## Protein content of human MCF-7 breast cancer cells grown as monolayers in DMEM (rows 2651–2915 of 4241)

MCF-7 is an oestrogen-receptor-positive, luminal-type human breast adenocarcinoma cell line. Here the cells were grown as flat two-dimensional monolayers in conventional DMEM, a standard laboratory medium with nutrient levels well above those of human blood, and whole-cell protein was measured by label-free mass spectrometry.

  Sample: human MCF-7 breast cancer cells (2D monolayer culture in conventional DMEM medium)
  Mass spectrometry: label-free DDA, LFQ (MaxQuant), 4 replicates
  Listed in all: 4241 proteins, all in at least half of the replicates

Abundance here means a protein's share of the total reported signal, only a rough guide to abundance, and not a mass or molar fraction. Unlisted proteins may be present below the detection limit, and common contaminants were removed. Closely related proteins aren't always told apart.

  PPM1B (Protein phosphatase 1B) | 32 ppm
  VPS25 (Vacuolar protein-sorting-associated protein 25) | 31 ppm
  IWS1 (Protein IWS1 homolog) | 31 ppm
  CNNM4 (Metal transporter CNNM4) | 31 ppm
  TPBG (Trophoblast glycoprotein) | 31 ppm
  FUT8 (Alpha-(1,6)-fucosyltransferase) | 31 ppm
  SLK (STE20-like serine/threonine-protein kinase) | 31 ppm
  DUSP23 (Dual specificity protein phosphatase 23) | 31 ppm
  TOLLIP (Toll-interacting protein) | 31 ppm
  ME2 (NAD-dependent malic enzyme, mitochondrial) | 31 ppm
  CDYL (Chromodomain Y-like protein) | 31 ppm
  SH3GL1 (Endophilin-A2) | 31 ppm
  NUP160 (Nuclear pore complex protein Nup160) | 31 ppm
  SNX9 (Sorting nexin-9) | 31 ppm
  UQCC1 (Ubiquinol-cytochrome c reductase complex assembly factor 1) | 31 ppm
  SON (Protein SON) | 31 ppm
  MFF (Mitochondrial fission factor) | 31 ppm
  KLHDC4 (Kelch domain-containing protein 4) | 31 ppm
  GMPPA (Mannose-1-phosphate guanylyltransferase regulatory subunit alpha) | 31 ppm
  RABL3 (Rab-like protein 3) | 31 ppm
  LCMT1 (Leucine carboxyl methyltransferase 1) | 31 ppm
  SUPT6H (Transcription elongation factor SPT6) | 31 ppm
  IFT27 (Intraflagellar transport protein 27 homolog) | 31 ppm
  DDX20 (Probable ATP-dependent RNA helicase DDX20) | 31 ppm
  CPSF1 (Cleavage and polyadenylation specificity factor subunit 1) | 31 ppm
  COLGALT1 (Procollagen galactosyltransferase 1) | 31 ppm
  EXD2 (Exonuclease 3'-5' domain-containing protein 2) | 31 ppm
  SNAP23 (Synaptosomal-associated protein 23) | 31 ppm
  PREB (Guanine nucleotide-exchange factor SEC12) | 31 ppm
  EXOC1 (Exocyst complex component 1) | 31 ppm
  ASMTL (Probable bifunctional dTTP/UTP pyrophosphatase/methyltransferase protein) | 31 ppm
  MRPL17 (Large ribosomal subunit protein bL17m) | 31 ppm
  NUP85 (Nuclear pore complex protein Nup85) | 31 ppm
  SCYL2 (SCY1-like protein 2) | 31 ppm
  CSTF3 (Cleavage stimulation factor subunit 3) | 31 ppm
  DHX36 (ATP-dependent DNA/RNA helicase DHX36) | 31 ppm
  RFC5 (Replication factor C subunit 5) | 31 ppm
  GADD45GIP1 (Large ribosomal subunit protein mL64) | 31 ppm
  COX7C (Cytochrome c oxidase subunit 7C, mitochondrial) | 31 ppm, found in 2 of 4
  TP53BP1 (TP53-binding protein 1) | 31 ppm
  NOL6 (Nucleolar protein 6) | 31 ppm
  MT-ND1 (NADH-ubiquinone oxidoreductase chain 1) | 31 ppm, found in 3 of 4
  EXOC3 (Exocyst complex component 3) | 31 ppm
  GLUL (Glutamine synthetase) | 31 ppm
  BORCS6 (BLOC-1-related complex subunit 6) | 31 ppm, found in 3 of 4
  PSMG2 (Proteasome assembly chaperone 2) | 31 ppm
  EXOSC2 (Exosome complex component RRP4) | 30 ppm
  MDC1 (Mediator of DNA damage checkpoint protein 1) | 30 ppm
  VPS18 (Vacuolar protein sorting-associated protein 18 homolog) | 30 ppm, found in 3 of 4
  MRPL14 (Large ribosomal subunit protein uL14m) | 30 ppm
  HEATR5B (HEAT repeat-containing protein 5B) | 30 ppm
  DHX38 (Pre-mRNA-splicing factor ATP-dependent RNA helicase PRP16) | 30 ppm
  TGOLN2 (Trans-Golgi network integral membrane protein 2) | 30 ppm
  MSI2 (RNA-binding protein Musashi homolog 2) | 30 ppm
  SRGAP2 (SLIT-ROBO Rho GTPase-activating protein 2) | 30 ppm
  MRPL47 (Large ribosomal subunit protein uL29m) | 30 ppm
  OXCT1 (Succinyl-CoA:3-ketoacid coenzyme A transferase 1, mitochondrial) | 30 ppm
  RANBP9 (Ran-binding protein 9) | 30 ppm
  RRP1 (Ribosomal RNA processing protein 1 homolog A) | 30 ppm
  GUK1 (Guanylate kinase) | 30 ppm
  NEBL (Nebulette) | 30 ppm
  CD55 (Complement decay-accelerating factor) | 30 ppm
  PDCD2L (Programmed cell death protein 2-like) | 30 ppm
  LNPEP (Leucyl-cystinyl aminopeptidase) | 30 ppm
  UBE2C (Ubiquitin-conjugating enzyme E2 C) | 30 ppm
  PIGS (GPI-anchor transamidase component PIGS) | 30 ppm
  ZNF428 (Zinc finger protein 428) | 30 ppm
  DDX52 (Probable ATP-dependent RNA helicase DDX52) | 30 ppm
  EML4 (Echinoderm microtubule-associated protein-like 4) | 30 ppm
  SLC12A9 (Solute carrier family 12 member 9) | 30 ppm
  CLPTM1L (Lipid scramblase CLPTM1L) | 30 ppm
  CPSF4 (Cleavage and polyadenylation specificity factor subunit 4) | 30 ppm
  OCLN (Occludin) | 30 ppm
  TIMM29 (Mitochondrial import inner membrane translocase subunit Tim29) | 30 ppm
  PSAT1 (Phosphoserine aminotransferase) | 30 ppm
  AACS (Acetoacetyl-CoA synthetase) | 30 ppm
  MARCHF5 (E3 ubiquitin-protein ligase MARCHF5) | 30 ppm
  SUN1 (SUN domain-containing protein 1) | 30 ppm
  ELMOD2 (ELMO domain-containing protein 2) | 30 ppm
  RPRD1A (Regulation of nuclear pre-mRNA domain-containing protein 1A) | 30 ppm
  CHGA (Chromogranin-A) | 30 ppm
  SGSH (N-sulphoglucosamine sulphohydrolase) | 30 ppm
  RIMOC1 (RAB7A-interacting MON1-CCZ1 complex subunit 1) | 30 ppm
  DBR1 (Lariat debranching enzyme) | 30 ppm
  ALG1 (Chitobiosyldiphosphodolichol beta-mannosyltransferase) | 30 ppm
  PRPSAP2 (Phosphoribosyl pyrophosphate synthase-associated protein 2) | 30 ppm
  MPI (Mannose-6-phosphate isomerase) | 30 ppm
  RNF114 (E3 ubiquitin-protein ligase RNF114) | 30 ppm
  PRKRIP1 (PRKR-interacting protein 1) | 30 ppm
  TMEM165 (Putative divalent cation/proton antiporter TMEM165) | 30 ppm
  TJP1 (Tight junction protein 1) | 29 ppm
  DNAJB6 (DnaJ homolog subfamily B member 6) | 29 ppm, found in 3 of 4
  CNOT2 (CCR4-NOT transcription complex subunit 2) | 29 ppm
  POLR1G (DNA-directed RNA polymerase I subunit RPA34) | 29 ppm
  CA12 (Carbonic anhydrase 12) | 29 ppm
  UFSP2 (Ufm1-specific protease 2) | 29 ppm
  ARK2N (Protein ARK2N) | 29 ppm
  GTF3C3 (General transcription factor 3C polypeptide 3) | 29 ppm
  EXOSC5 (Exosome complex component RRP46) | 29 ppm
  NUP58 (Nucleoporin p58/p45) | 29 ppm
  NCK1 (SH2/SH3 adapter protein NCK1) | 29 ppm
  HDGFL3 (Hepatoma-derived growth factor-related protein 3) | 29 ppm, found in 3 of 4
  FAM83H (Protein FAM83H) | 29 ppm
  CST3 (Cystatin-C) | 29 ppm, found in 3 of 4
  YIF1A (Protein YIF1A) | 29 ppm
  SLC4A1AP (Kanadaptin) | 29 ppm
  ATAD2 (ATPase family AAA domain-containing protein 2) | 29 ppm
  DNAJC3 (DnaJ homolog subfamily C member 3) | 29 ppm
  MRPL30 (Large ribosomal subunit protein uL30m) | 29 ppm
  PRRC2A (Protein PRRC2A) | 29 ppm
  MAD2L1 (Mitotic spindle assembly checkpoint protein MAD2A) | 29 ppm
  SIRT5 (NAD-dependent protein deacylase sirtuin-5, mitochondrial) | 29 ppm
  SMARCC1 (SWI/SNF complex subunit SMARCC1) | 29 ppm
  MRPS6 (Small ribosomal subunit protein bS6m) | 29 ppm
  SLC35E1 (Solute carrier family 35 member E1) | 29 ppm
  VPS33B (Vacuolar protein sorting-associated protein 33B) | 29 ppm
  INPP5K (Inositol polyphosphate 5-phosphatase K) | 29 ppm, found in 3 of 4
  DCTN3 (Dynactin subunit 3) | 29 ppm
  UBE2A (Ubiquitin-conjugating enzyme E2 A) | 29 ppm
  CGGBP1 (CGG triplet repeat-binding protein 1) | 29 ppm
  HMG20A (High mobility group protein 20A) | 29 ppm, found in 3 of 4
  EIF2B3 (Translation initiation factor eIF2B subunit gamma) | 29 ppm
  MAN2A1 (Alpha-mannosidase 2) | 29 ppm
  BCKDHA (2-oxoisovalerate dehydrogenase subunit alpha, mitochondrial) | 29 ppm
  UBE2H (Ubiquitin-conjugating enzyme E2 H) | 29 ppm
  ZFR (Zinc finger RNA-binding protein) | 29 ppm
  Maz (Myc-associated zinc finger protein) | 29 ppm
  COG3 (Conserved oligomeric Golgi complex subunit 3) | 29 ppm
  DHX30 (ATP-dependent RNA helicase DHX30) | 29 ppm
  APOO (MICOS complex subunit MIC26) | 29 ppm
  ENAH (Protein enabled homolog) | 29 ppm
  TRMT1L (tRNA (guanine(27)-N(2))-dimethyltransferase) | 29 ppm
  CAPG (Macrophage-capping protein) | 29 ppm
  IPO11 (Importin-11) | 28 ppm
  PRSS8 (Prostasin) | 28 ppm, found in 3 of 4
  CHDH (Choline dehydrogenase, mitochondrial) | 28 ppm
  BAK1 (Bcl-2 homologous antagonist/killer) | 28 ppm, found in 3 of 4
  LEMD3 (Inner nuclear membrane protein Man1) | 28 ppm
  RPP30 (Ribonuclease P protein subunit p30) | 28 ppm
  COG1 (Conserved oligomeric Golgi complex subunit 1) | 28 ppm
  TBL3 (Transducin beta-like protein 3) | 28 ppm
  ANKHD1 (Ankyrin repeat and KH domain-containing protein 1) | 28 ppm
  AFF4 (AF4/FMR2 family member 4) | 28 ppm
  ERBB2 (Receptor tyrosine-protein kinase erbB-2) | 28 ppm
  YBX2 (Y-box-binding protein 2) | 28 ppm
  MRPL23 (Large ribosomal subunit protein uL23m) | 28 ppm
  NDUFAF2 (NADH dehydrogenase [ubiquinone] 1 alpha subcomplex assembly factor 2) | 28 ppm
  BMS1 (Ribosome biogenesis protein BMS1 homolog) | 28 ppm
  SP1 (Transcription factor Sp1) | 28 ppm
  NUP88 (Nuclear pore complex protein Nup88) | 28 ppm
  DDX24 (ATP-dependent RNA helicase DDX24) | 28 ppm
  SLC1A2 (Excitatory amino acid transporter 2) | 28 ppm, found in 3 of 4
  HMGCL (Hydroxymethylglutaryl-CoA lyase, mitochondrial) | 28 ppm
  UTP15 (U3 small nucleolar RNA-associated protein 15 homolog) | 28 ppm
  NMRAL1 (NmrA-like family domain-containing protein 1) | 28 ppm
  NKRF (NF-kappa-B-repressing factor) | 28 ppm
  GATAD2A (Transcriptional repressor p66-alpha) | 28 ppm
  SETD7 (Histone-lysine N-methyltransferase SETD7) | 28 ppm
  EXOSC8 (Exosome complex component RRP43) | 28 ppm
  VTI1B (Vesicle transport through interaction with t-SNAREs homolog 1B) | 28 ppm
  NCOA5 (Nuclear receptor coactivator 5) | 28 ppm
  BABAM1 (BRISC and BRCA1-A complex member 1) | 28 ppm
  PTK7 (Inactive tyrosine-protein kinase 7) | 28 ppm
  ACOT9 (Acyl-coenzyme A thioesterase 9, mitochondrial) | 28 ppm
  MTMR1 (Phosphatidylinositol-3-phosphate phosphatase MTMR1) | 28 ppm, found in 3 of 4
  GNAQ (Guanine nucleotide-binding protein G(q) subunit alpha) | 28 ppm
  MRRF (Ribosome-recycling factor, mitochondrial) | 28 ppm
  SAP30BP (SAP30-binding protein) | 28 ppm
  MAP2K3 (Dual specificity mitogen-activated protein kinase kinase 3) | 28 ppm
  HLTF (Helicase-like transcription factor) | 28 ppm
  MTHFD2 (Bifunctional methylenetetrahydrofolate dehydrogenase/cyclohydrolase, mitochondrial) | 28 ppm
  PAPOLA (Poly(A) polymerase alpha) | 28 ppm
  CDC42BPB (Serine/threonine-protein kinase MRCK beta) | 28 ppm
  BYSL (Bystin) | 28 ppm
  ITGB5 (Integrin beta-5) | 28 ppm
  NELFE (Negative elongation factor E) | 28 ppm
  MLLT1 (Protein ENL) | 28 ppm
  MRPS2 (Small ribosomal subunit protein uS2m) | 28 ppm
  FUCA1 (Tissue alpha-L-fucosidase) | 28 ppm
  CHRAC1 (Chromatin accessibility complex protein 1) | 28 ppm
  CDC73 (Parafibromin) | 28 ppm
  UACA (Uveal autoantigen with coiled-coil domains and ankyrin repeats) | 28 ppm
  THOC7 (THO complex subunit 7) | 28 ppm
  NTPCR (Cancer-related nucleoside-triphosphatase) | 28 ppm
  SRR (Serine racemase) | 28 ppm
  BET1 (BET1 homolog) | 28 ppm, found in 3 of 4
  EVPL (Envoplakin) | 28 ppm
  SPAG7 (Sperm-associated antigen 7) | 28 ppm
  LSG1 (Large subunit GTPase 1 homolog) | 28 ppm
  SPINT1 (Kunitz-type protease inhibitor 1) | 28 ppm
  ARID1A (AT-rich interactive domain-containing protein 1A) | 28 ppm
  KPNA6 (Importin subunit alpha-7) | 28 ppm
  RANBP3 (Ran-binding protein 3) | 28 ppm
  KDM2A (Lysine-specific demethylase 2A) | 28 ppm
  POLR2C (DNA-directed RNA polymerase II subunit RPB3) | 28 ppm
  GOSR2 (Golgi SNAP receptor complex member 2) | 28 ppm, found in 2 of 4
  GOLGA2 (Golgin subfamily A member 2) | 28 ppm
  MORC2 (ATPase MORC2) | 28 ppm
  LPCAT3 (Lysophospholipid acyltransferase 5) | 27 ppm
  TELO2 (Telomere length regulation protein TEL2 homolog) | 27 ppm
  TRAPPC4 (Trafficking protein particle complex subunit 4) | 27 ppm
  RIPK1 (Receptor-interacting serine/threonine-protein kinase 1) | 27 ppm
  MISP (Mitotic interactor and substrate of PLK1) | 27 ppm
  SKIC3 (Superkiller complex protein 3) | 27 ppm
  NADK2 (NAD kinase 2, mitochondrial) | 27 ppm
  TM9SF1 (Transmembrane 9 superfamily member 1) | 27 ppm
  ODR4 (Protein odr-4 homolog) | 27 ppm
  UTP20 (Small subunit processome component 20 homolog) | 27 ppm, found in 3 of 4
  MIPEP (Mitochondrial intermediate peptidase) | 27 ppm
  LHPP (Phospholysine phosphohistidine inorganic pyrophosphate phosphatase) | 27 ppm
  ARIH1 (E3 ubiquitin-protein ligase ARIH1) | 27 ppm
  SCAF11 (Protein SCAF11) | 27 ppm
  NFS1 (Cysteine desulfurase) | 27 ppm
  SQOR (Sulfide:quinone oxidoreductase, mitochondrial) | 27 ppm
  RRP8 (Ribosomal RNA-processing protein 8) | 27 ppm
  HSD17B12 (Very-long-chain 3-oxoacyl-CoA reductase) | 27 ppm
  IGF2R (Cation-independent mannose-6-phosphate receptor) | 27 ppm
  NPC1 (NPC intracellular cholesterol transporter 1) | 27 ppm, found in 3 of 4
  MSRB2 (Methionine-R-sulfoxide reductase B2, mitochondrial) | 27 ppm
  PRUNE1 (Exopolyphosphatase PRUNE1) | 27 ppm
  ARMC6 (Armadillo repeat-containing protein 6) | 27 ppm
  WDR46 (WD repeat-containing protein 46) | 27 ppm
  TBL1XR1 (F-box-like/WD repeat-containing protein TBL1XR1) | 27 ppm
  ATP6V0A1 (V-type proton ATPase 116 kDa subunit a 1) | 27 ppm
  HTATIP2 (Protein HTATIP2) | 27 ppm
  PQBP1 (Polyglutamine-binding protein 1) | 27 ppm
  WASHC3 (WASH complex subunit 3) | 27 ppm
  ALG13 (UDP-N-acetylglucosamine transferase subunit ALG13) | 27 ppm, found in 3 of 4
  SCAF4 (SR-related and CTD-associated factor 4) | 27 ppm
  HDDC3 (Guanosine-3',5'-bis(diphosphate) 3'-pyrophosphohydrolase MESH1) | 27 ppm
  RPS6KA1 (Ribosomal protein S6 kinase alpha-1) | 27 ppm
  RNF20 (E3 ubiquitin-protein ligase BRE1A) | 27 ppm
  RABGGTA (Geranylgeranyl transferase type-2 subunit alpha) | 27 ppm
  GIGYF2 (GRB10-interacting GYF protein 2) | 27 ppm
  DHX29 (ATP-dependent RNA helicase DHX29) | 27 ppm
  COG4 (Conserved oligomeric Golgi complex subunit 4) | 27 ppm
  AKT2 (RAC-beta serine/threonine-protein kinase) | 27 ppm
  ERLIN1 (Erlin-1) | 27 ppm
  CWC27 (Spliceosome-associated protein CWC27 homolog) | 27 ppm
  CD81 (CD81 antigen) | 27 ppm
  BCAP29 (B-cell receptor-associated protein 29) | 27 ppm
  PTGFRN (Prostaglandin F2 receptor negative regulator) | 27 ppm
  SCARB1 (Scavenger receptor class B member 1) | 27 ppm
  PAF1 (RNA polymerase II-associated factor 1 homolog) | 27 ppm
  RBM10 (RNA-binding protein 10) | 27 ppm
  DRAP1 (Dr1-associated corepressor) | 27 ppm
  COA4 (Cytochrome c oxidase assembly factor 4 homolog, mitochondrial) | 27 ppm, found in 3 of 4
  UTP3 (Something about silencing protein 10) | 27 ppm
  PPOX (Protoporphyrinogen oxidase) | 27 ppm
  POLD1 (DNA polymerase delta catalytic subunit) | 27 ppm
  TRAPPC1 (Trafficking protein particle complex subunit 1) | 27 ppm
  LIG3 (DNA ligase 3) | 27 ppm
  NEK7 (Serine/threonine-protein kinase Nek7) | 27 ppm
  CDK9 (Cyclin-dependent kinase 9) | 26 ppm
  ACAP2 (Arf-GAP with coiled-coil, ANK repeat and PH domain-containing protein 2) | 26 ppm
  NUFIP2 (FMR1-interacting protein NUFIP2) | 26 ppm
  HMG20B (SWI/SNF-related matrix-associated actin-dependent regulator of chromatin subfamily E member 1-related) | 26 ppm
  LLGL2 (LLGL scribble cell polarity complex component 2) | 26 ppm
  PRORP (Mitochondrial ribonuclease P catalytic subunit) | 26 ppm
  CRYL1 (Lambda-crystallin homolog) | 26 ppm
  ETFDH (Electron transfer flavoprotein-ubiquinone oxidoreductase, mitochondrial) | 26 ppm
  LAS1L (Ribosomal biogenesis protein LAS1L) | 26 ppm
  DDRGK1 (DDRGK domain-containing protein 1) | 26 ppm
  AATF (Protein AATF) | 26 ppm, found in 3 of 4
  UPF2 (Regulator of nonsense transcripts 2) | 26 ppm